## Reck, Reversion-inducing-cysteine-rich protein with kazal motifs, Rattus norvegicus

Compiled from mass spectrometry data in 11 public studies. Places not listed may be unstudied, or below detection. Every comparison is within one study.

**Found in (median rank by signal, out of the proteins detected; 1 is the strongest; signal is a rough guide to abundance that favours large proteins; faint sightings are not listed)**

  neurointermediate lobe of pituitary; rank 1500 of 7400 (2 studies, 1400 to 1500)
  bone marrow mesenchymal stromal cells; rank 1500 of 7300 (1 study)
  lung; rank 2500 of 7600 (2 studies, 1600 to 3400)
  glomerulus; rank 3200 of 6200 (1 study)
  trigeminal ganglion; rank 2900 of 4800 (1 study)
  R28 cells; rank 2700 of 4200 (1 study)

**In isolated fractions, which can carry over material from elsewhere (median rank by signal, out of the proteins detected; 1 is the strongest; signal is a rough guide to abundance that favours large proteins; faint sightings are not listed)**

  L6 myoblasts, membranes; rank 1300 of 6200 (1 study)

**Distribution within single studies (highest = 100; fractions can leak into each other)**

  microvascular fragment spheroids 100, angiotumoroids 33, tumor cell spheroids 33

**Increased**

  Tbx18 transduction vs GFP transduction — neonatal rat ventricular myocytes in culture — 1.6× (n=5)

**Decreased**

  angiotumoroid (tumor cells plus microvascular fragments) vs microvascular fragment spheroid — angiotumoroids of primary rat breast tumor cells co-cultured with adipose-derived microvascular fragments in low-attachment culture vs spheroids of rat adipose-derived microvascular fragments grown in low-attachment culture — 3× (n=4)
  1 day of differentiation vs undifferentiated myoblasts — membrane-enriched fraction of rat L6 myoblast cell line differentiated into myotubes — 1.5× (n=3)
  3 days of differentiation vs undifferentiated myoblasts — membrane-enriched fraction of rat L6 myoblast cell line differentiated into myotubes — 3.2× (n=3)
  7-day myotubes vs undifferentiated myoblasts — membrane-enriched fraction of rat L6 myoblast cell line differentiated into myotubes — 5.1× (n=3)

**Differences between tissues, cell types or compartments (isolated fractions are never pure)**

  tubules vs glomeruli, after ex vivo perifusion — Rattus norvegicus — 15× lower (n=3)